Hordeum vulgare F2DQW5 – Cytochrome b-c1 complex subunit Rieske mitochondrial

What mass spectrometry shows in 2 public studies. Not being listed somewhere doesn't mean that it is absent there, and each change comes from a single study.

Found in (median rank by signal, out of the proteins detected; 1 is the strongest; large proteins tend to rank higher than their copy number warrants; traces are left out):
- root	rank 740 of 1900 (1 study)
- shoot	rank 960 of 1800 (1 study)
- root tip	rank 1800 of 3900 (1 study)

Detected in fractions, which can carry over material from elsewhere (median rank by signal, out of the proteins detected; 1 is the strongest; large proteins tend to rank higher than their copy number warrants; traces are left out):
- root tip, chromosome-depleted fraction	rank 860 of 4200 (1 study)